# Macaca fascicularis COPZ1, Coatomer subunit zeta

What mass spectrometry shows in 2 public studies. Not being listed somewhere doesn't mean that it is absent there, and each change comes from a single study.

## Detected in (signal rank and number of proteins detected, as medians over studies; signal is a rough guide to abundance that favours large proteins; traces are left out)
* cerebral cortex — #2600 of 5300 (1 study)
* spinal cord — #3500 of 5200 (1 study)

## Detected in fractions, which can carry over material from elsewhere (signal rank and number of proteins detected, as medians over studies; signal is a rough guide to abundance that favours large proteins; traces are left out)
* cerebral cortex, synaptosomes — #1700 of 7900 (1 study)